## MASTL – Microtubule associated serine/threonine kinase like, Chlorocebus sabaeus

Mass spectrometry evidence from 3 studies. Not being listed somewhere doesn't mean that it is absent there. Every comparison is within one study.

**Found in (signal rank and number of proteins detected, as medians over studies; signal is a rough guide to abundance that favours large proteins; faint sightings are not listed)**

* Vero E6 cells [rank 3000 of 6100 (1 study)]
* Vero E6 cells (Chlorocebus sabaeus with Severe acute respiratory syndrome coronavirus 2) [rank 2900 of 5200 (2 studies, 2900 to 3000)]
* COS-7 cells [rank 5000 of 7900 (1 study)]